== PPP3CA Protein phosphatase 3 catalytic subunit alpha in Bos taurus ==

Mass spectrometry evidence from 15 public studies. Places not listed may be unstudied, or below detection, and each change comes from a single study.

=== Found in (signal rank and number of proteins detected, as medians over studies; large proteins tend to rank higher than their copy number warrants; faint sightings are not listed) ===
- cerebral cortex	#120 of 1200 (1 study)
- arcuate nucleus	#680 of 4300 (1 study)
- skeletal muscle	#460 of 940 (1 study)
- longissimus thoracis muscle	#410 of 600 (1 study)
- rumen epithelium	#1100 of 3000 (1 study)
- milk somatic cells	#900 of 1500 (1 study)
- soft palate epithelial cells (Bos taurus with Foot-and-mouth disease virus)	#1200 of 2400 (1 study)
- anterior pituitary	#1600 of 3800 (1 study)
- submandibular gland	#1500 of 3100 (1 study)
- myoblasts	#1900 of 4800 (1 study)
- kidney	#2300 of 5200 (1 study)
- granulosa cells	#2200 of 4100 (1 study)
- MDBK cells (Bos taurus with Caprine alphaherpesvirus 1)	#2200 of 3100 (1 study)
- MDBK cells	#2200 of 3100 (1 study)
- testis	#3000 of 4400 (1 study)

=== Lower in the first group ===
- dexamethasone vs none, both with injury plus cytokines, in culture medium of knee articular cartilage explants from 1-2-week-old calves: 12x (n=3)